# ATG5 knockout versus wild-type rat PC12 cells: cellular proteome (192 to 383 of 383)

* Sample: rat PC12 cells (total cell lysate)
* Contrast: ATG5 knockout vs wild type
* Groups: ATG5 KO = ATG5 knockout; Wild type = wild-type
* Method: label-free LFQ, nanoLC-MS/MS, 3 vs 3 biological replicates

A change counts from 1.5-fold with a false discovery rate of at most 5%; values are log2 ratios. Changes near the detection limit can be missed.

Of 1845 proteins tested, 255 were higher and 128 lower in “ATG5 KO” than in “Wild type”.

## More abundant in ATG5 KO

| symbol | name | log2 fold change | replicates agreeing |
| --- | --- | --- | --- |
| Psmb10 | Proteasome subunit beta type-10 | +1.2 | 3/3 |
| Rnf123 | E3 ubiquitin-protein ligase RNF123 | +1.2 | 3/3 |
| Grb7 | Growth factor receptor-bound protein 7 | +1.2 | 3/3 |
| Glg1 | Golgi apparatus protein 1 | +1.2 | 3/3 |
| Jup | Junction plakoglobin | +1.2 | 3/3 |
| Basp1 | Brain acid soluble protein 1 | +1.2 | 3/3 |
| Dbn1 | Drebrin | +1.2 | 3/3 |
| Gclc | Glutamate--cysteine ligase catalytic subunit | +1.1 | 3/3 |
| Cat | Catalase | +1.1 | 3/3 |
| G6pdx | Glucose-6-phosphate 1-dehydrogenase | +1.1 | 3/3 |
| Prpsap1 | Phosphoribosyl pyrophosphate synthase-associated protein 1 | +1.1 | 3/3 |
| Txndc9 | Thioredoxin domain-containing protein 9 | +1.1 | 3/3 |
| Hspe1 | 10 kDa heat shock protein, mitochondrial | +1.1 | 3/3 |
| Bbs2 | BBSome complex member BBS2 | +1.1 | 3/3 |
| Pc | Pyruvate carboxylase, mitochondrial | +1.1 | 3/3 |
| Nme1 | Nucleoside diphosphate kinase A | +1.1 | 3/3 |
| Prkci | Protein kinase C iota type | +1.1 | 3/3 |
| Ctps2 | CTP synthase 2 | +1.1 | 3/3 |
| Aagab | Alpha- and gamma-adaptin-binding protein p34 | +1.1 | 3/3 |
| Tubb3 | Tubulin beta-3 chain | +1.1 | 3/3 |
| Arhgef25 | Rho guanine nucleotide exchange factor 25 | +1.1 | 3/3 |
| Haus8 | HAUS augmin-like complex subunit 8 | +1.0 | 3/3 |
| Psme2 | Proteasome activator complex subunit 2 | +1.0 | 3/3 |
| Me1 | NADP-dependent malic enzyme | +1.0 | 3/3 |
| Prkd2 | Serine/threonine-protein kinase D2 | +1.0 | 3/3 |
| Dstyk | Dual serine/threonine and tyrosine protein kinase | +1.0 | 3/3 |
| Ppib | Peptidyl-prolyl cis-trans isomerase B | +1.0 | 3/3 |
| Sar1b | Small COPII coat GTPase SAR1B | +1.0 | 3/3 |
| Scfd1 | Sec1 family domain-containing protein 1 | +1.0 | 3/3 |
| Psme1 | Proteasome activator complex subunit 1 | +1.0 | 3/3 |
| Pgd | 6-phosphogluconate dehydrogenase, decarboxylating | +1.0 | 3/3 |
| Zng1 | Zinc-regulated GTPase metalloprotein activator 1 | +1.0 | 3/3 |
| Wdr91 | WD repeat-containing protein 91 | +1.0 | 3/3 |
| Atp5f1b | ATP synthase F(1) complex catalytic subunit beta, mitochondrial | +1.0 | 3/3 |
| Prkacb | cAMP-dependent protein kinase catalytic subunit beta | +1.0 | 3/3 |
| Rab3gap1 | Rab3 GTPase-activating protein catalytic subunit | +1.0 | 3/3 |
| Sec22b | Vesicle-trafficking protein SEC22b | +1.0 | 3/3 |
| Pygl | Glycogen phosphorylase, liver form | +1.0 | 3/3 |
| Uxt | Protein UXT | +1.0 | 3/3 |
| Gsk3b | Glycogen synthase kinase-3 beta | +1.0 | 3/3 |
| Rgs7 | Regulator of G-protein signaling 7 | +0.9 | 3/3 |
| Ctsl | Procathepsin L | +0.9 | 3/3 |
| Katnal1 | Katanin p60 ATPase-containing subunit A-like 1 | +0.9 | 3/3 |
| Tubb2b | Tubulin beta-2B chain | +0.9 | 3/3 |
| Bag5 | BAG family molecular chaperone regulator 5 | +0.9 | 3/3 |
| Tsg101 | Tumor susceptibility gene 101 protein | +0.9 | 3/3 |
| Cycs | Cytochrome c, somatic | +0.9 | 3/3 |
| Tubb5 | Tubulin beta-5 chain | +0.9 | 3/3 |
| Camk2g | Calcium/calmodulin-dependent protein kinase type II subunit gamma | +0.9 | 3/3 |
| Ripk3 | Receptor-interacting serine/threonine-protein kinase 3 | +0.9 | 3/3 |
| Pip4k2a | Phosphatidylinositol 5-phosphate 4-kinase type-2 alpha | +0.9 | 3/3 |
| Myo9b | Unconventional myosin-IXb | +0.9 | 3/3 |
| Nit1 | Deaminated glutathione amidase | +0.8 | 3/3 |
| Prkab1 | 5'-AMP-activated protein kinase subunit beta-1 | +0.8 | 3/3 |
| Txnrd1 | Thioredoxin reductase 1, cytoplasmic | +0.8 | 3/3 |
| Scyl1 | N-terminal kinase-like protein | +0.8 | 3/3 |
| Ascc3 | Activating signal cointegrator 1 complex subunit 3 | +0.8 | 3/3 |
| Gsr | Glutathione reductase | +0.8 | 3/3 |
| Akap6 | A-kinase anchor protein 6 | +0.8 | 3/3 |
| Elp5 | Elongator complex protein 5 | +0.8 | 3/3 |
| Vcp | Transitional endoplasmic reticulum ATPase | +0.8 | 3/3 |
| Ptpn9 | Tyrosine-protein phosphatase non-receptor type 9 | +0.8 | 3/3 |
| Fra10ac1 | Protein FRA10AC1 homolog | +0.8 | 3/3 |
| Rab3gap2 | Rab3 GTPase-activating protein non-catalytic subunit | +0.8 | 3/3 |
| Scg3 | Secretogranin-3 | +0.8 | 3/3 |
| Prdx4 | Peroxiredoxin-4 | +0.8 | 3/3 |
| Bud31 | Protein BUD31 homolog | +0.8 | 3/3 |
| RT1-Aw2 | Class I histocompatibility antigen, Non-RT1.A alpha-1 chain | +0.8 | 3/3 |
| Dcun1d5 | DCN1-like protein 5 | +0.8 | 3/3 |
| Myl12b/Myl9 | Myosin regulatory light chain 12B | +0.8 | 3/3 |
| Crnkl1 | Crooked neck-like protein 1 | +0.8 | 3/3 |
| Gucy1a1 | Guanylate cyclase soluble subunit alpha-1 | +0.8 | 3/3 |
| Mtor | Serine/threonine-protein kinase mTOR | +0.8 | 3/3 |
| Hpcal1 | Hippocalcin-like protein 1 | +0.8 | 3/3 |
| Chac2 | Putative glutathione-specific gamma-glutamylcyclotransferase 2 | +0.8 | 3/3 |
| Sec14l2 | SEC14-like protein 2 | +0.8 | 3/3 |
| Ripor2 | Rho family-interacting cell polarization regulator 2 | +0.8 | 3/3 |
| Tra2b | Transformer-2 protein homolog beta | +0.8 | 3/3 |
| Wdr44 | WD repeat-containing protein 44 | +0.8 | 3/3 |
| Naxd | ATP-dependent (S)-NAD(P)H-hydrate dehydratase | +0.8 | 3/3 |
| Ctsd | Cathepsin D | +0.7 | 3/3 |
| Rabggta | Geranylgeranyl transferase type-2 subunit alpha | +0.7 | 3/3 |
| Atg7 | Ubiquitin-like modifier-activating enzyme ATG7 | +0.7 | 3/3 |
| Ppp2r2d | Serine/threonine-protein phosphatase 2A 55 kDa regulatory subunit B delta isoform | +0.7 | 3/3 |
| Idh1 | Isocitrate dehydrogenase [NADP] cytoplasmic | +0.7 | 3/3 |
| Syn1 | Synapsin-1 | +0.7 | 3/3 |
| Gstm7 | Glutathione S-transferase Mu 7 | +0.7 | 3/3 |
| Nadsyn1 | Glutamine-dependent NAD(+) synthetase | +0.7 | 3/3 |
| Sh3gl2 | Endophilin-A1 | +0.7 | 3/3 |
| Wdr77 | Methylosome protein WDR77 | +0.7 | 3/3 |
| Cadm1 | Cell adhesion molecule 1 | +0.7 | 3/3 |
| Aak1 | AP2-associated protein kinase 1 | +0.7 | 3/3 |
| Cul7 | Cullin-7 | +0.7 | 3/3 |
| Ckb | Creatine kinase B-type | +0.7 | 3/3 |
| Arl8b | ADP-ribosylation factor-like protein 8B | +0.7 | 3/3 |
| Wdr35 | WD repeat-containing protein 35 | +0.7 | 3/3 |
| GLTP | Glycolipid transfer protein | +0.7 | 3/3 |
| Prdx1 | Peroxiredoxin-1 | +0.7 | 3/3 |
| Crtc1 | CREB-regulated transcription coactivator 1 | +0.7 | 3/3 |
| Snrnp200 | U5 small nuclear ribonucleoprotein 200 kDa helicase | +0.7 | 3/3 |
| Tmod2 | Tropomodulin-2 | +0.7 | 3/3 |
| Sncb | Beta-synuclein | +0.7 | 3/3 |
| Hspa2 | Heat shock-related 70 kDa protein 2 | +0.7 | 3/3 |
| P4hb | Protein disulfide-isomerase | +0.7 | 3/3 |
| Marcksl1 | MARCKS-related protein | +0.7 | 3/3 |
| Hspb1 | Heat shock protein beta-1 | +0.7 | 3/3 |
| Trip12 | E3 ubiquitin-protein ligase TRIP12 | +0.7 | 3/3 |
| Tuba4a | Tubulin alpha-4A chain | +0.7 | 3/3 |
| Ppp1r37 | Protein phosphatase 1 regulatory subunit 37 | +0.7 | 3/3 |
| Golph3l | Golgi phosphoprotein 3-like | +0.7 | 3/3 |
| Dync1li2 | Cytoplasmic dynein 1 light intermediate chain 2 | +0.7 | 3/3 |
| Vps25 | Vacuolar protein-sorting-associated protein 25 | +0.7 | 3/3 |
| Ptprn | Receptor-type tyrosine-protein phosphatase-like N | +0.7 | 3/3 |
| Cpne7 | Copine-7 | +0.7 | 3/3 |
| Napa | Alpha-soluble NSF attachment protein | +0.7 | 3/3 |
| Ssu72 | RNA polymerase II subunit A C-terminal domain phosphatase SSU72 | +0.7 | 3/3 |
| Lcmt1 | Leucine carboxyl methyltransferase 1 | +0.7 | 3/3 |
| Arl2 | ADP-ribosylation factor-like protein 2 | +0.6 | 3/3 |
| Pfkp | ATP-dependent 6-phosphofructokinase, platelet type | +0.6 | 3/3 |
| Ubqln1 | Ubiquilin-1 | +0.6 | 3/3 |
| Arl1 | ADP-ribosylation factor-like protein 1 | +0.6 | 3/3 |
| Prkaa1 | 5'-AMP-activated protein kinase catalytic subunit alpha-1 | +0.6 | 3/3 |
| Tuba1c | Tubulin alpha-1C chain | +0.6 | 3/3 |
| Tom1l1 | TOM1-like protein 1 | +0.6 | 3/3 |
| Trim2 | Tripartite motif-containing protein 2 | +0.6 | 3/3 |
| Ddah2 | Putative hydrolase DDAH2 | +0.6 | 3/3 |
| Casp2 | Caspase-2 | +0.6 | 3/3 |
| Dpysl3 | Dihydropyrimidinase-related protein 3 | +0.6 | 3/3 |
| Ap4m1 | AP-4 complex subunit mu-1 | +0.6 | 3/3 |
| Pkm | Pyruvate kinase PKM | +0.6 | 3/3 |
| Tpm2 | Tropomyosin beta chain | +0.6 | 3/3 |
| Lgals1 | Galectin-1 | +0.6 | 3/3 |
| Rheb | GTP-binding protein Rheb | +0.6 | 3/3 |
| Acaca | Acetyl-CoA carboxylase 1 | +0.6 | 3/3 |
| Fh | Fumarate hydratase, mitochondrial | +0.6 | 3/3 |
| Gss | Glutathione synthetase | +0.6 | 3/3 |
| Akt1 | RAC-alpha serine/threonine-protein kinase | +0.6 | 3/3 |
| Prkag1 | 5'-AMP-activated protein kinase subunit gamma-1 | +0.6 | 3/3 |
| Thy1 | Thy-1 membrane glycoprotein | +0.6 | 3/3 |
| Ubr4 | E3 ubiquitin-protein ligase UBR4 | +0.6 | 3/3 |

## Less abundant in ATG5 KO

| symbol | description | log2 fold change | replicates agreeing |
| --- | --- | --- | --- |
| Gtf2f2 | General transcription factor IIF subunit 2 | -0.8 | 3/3 |
| Bid | BH3-interacting domain death agonist | -0.8 | 3/3 |
| Hdlbp | Vigilin | -0.8 | 3/3 |
| Custos | Protein CUSTOS | -0.7 | 3/3 |
| Eef2k | Eukaryotic elongation factor 2 kinase | -0.7 | 3/3 |
| Ggact | Gamma-glutamylaminecyclotransferase | -0.7 | 3/3 |
| Gstm2 | Glutathione S-transferase Mu 2 | -0.7 | 3/3 |
| Actr3 | Actin-related protein 3 | -0.7 | 3/3 |
| Arpc1b | Actin-related protein 2/3 complex subunit 1B | -0.7 | 3/3 |
| Arpc2 | Actin-related protein 2/3 complex subunit 2 | -0.7 | 3/3 |
| Ada | Adenosine deaminase | -0.7 | 3/3 |
| Msn | Moesin | -0.7 | 3/3 |
| Mettl26 | Methyltransferase-like 26 | -0.7 | 2/2 |
| Pde4dip | Myomegalin | -0.7 | 3/3 |
| Glul | Glutamine synthetase | -0.7 | 3/3 |
| Gtf2f1 | General transcription factor IIF subunit 1 | -0.7 | 3/3 |
| Set | Protein SET | -0.7 | 3/3 |
| Stk3 | Serine/threonine-protein kinase 3 | -0.7 | 3/3 |
| Lancl1 | Glutathione S-transferase LANCL1 | -0.7 | 3/3 |
| Ddx39a | ATP-dependent RNA helicase DDX39A | -0.7 | 3/3 |
| Tmpo | Lamina-associated polypeptide 2, isoform beta | -0.7 | 3/3 |
| Polb | DNA polymerase beta | -0.7 | 3/3 |
| Cygb | Cytoglobin | -0.7 | 3/3 |
| Esd | S-formylglutathione hydrolase | -0.7 | 3/3 |
| Arpc5 | Actin-related protein 2/3 complex subunit 5 | -0.7 | 3/3 |
| Nup62 | Nuclear pore glycoprotein p62 | -0.7 | 3/3 |
| Khsrp | Far upstream element-binding protein 2 | -0.7 | 3/3 |
| Pdcd4 | Programmed cell death protein 4 | -0.7 | 3/3 |
| Wbp2 | WW domain-binding protein 2 | -0.6 | 3/3 |
| Hmgb2 | High mobility group protein B2 | -0.6 | 3/3 |
| Znf830 | Zinc finger protein 830 | -0.6 | 3/3 |
| Ptma | Prothymosin alpha | -0.6 | 3/3 |
| Tyms | Thymidylate synthase | -0.6 | 3/3 |
| H2bc1 | Histone H2B type 1 | -0.6 | 3/3 |
| Ilkap | Integrin-linked kinase-associated serine/threonine phosphatase 2C | -0.6 | 3/3 |
| Cstb | Cystatin-B | -0.6 | 3/3 |
| Ncl | Nucleolin | -0.6 | 3/3 |
| Ssb | Lupus La protein homolog | -0.6 | 3/3 |
| Clic4 | Chloride intracellular channel protein 4 | -0.6 | 3/3 |
| Pcnp | PEST proteolytic signal-containing nuclear protein | -0.6 | 3/3 |
| Phox2a | Paired mesoderm homeobox protein 2A | -0.6 | 3/3 |
| Scly | Selenocysteine lyase | -0.6 | 3/3 |
| Qki | KH domain-containing RNA-binding protein QKI | -0.6 | 3/3 |
| Rabif | Guanine nucleotide exchange factor MSS4 | -0.6 | 3/3 |
| Ppm1g | Protein phosphatase 1G | -0.6 | 3/3 |
| Sord | Sorbitol dehydrogenase | -0.6 | 3/3 |
| H3-3b | Histone H3.1 | -0.6 | 3/3 |
| Wrnip1 | ATPase WRNIP1 | -0.6 | 3/3 |
| Cpped1 | Serine/threonine-protein phosphatase CPPED1 | -0.6 | 3/3 |
| Gpx1 | Glutathione peroxidase 1 | -0.6 | 3/3 |
| Cfl1 | Cofilin-1 | -0.6 | 3/3 |
| Tle3/Tle4 | Transducin-like enhancer protein 3 | -0.6 | 3/3 |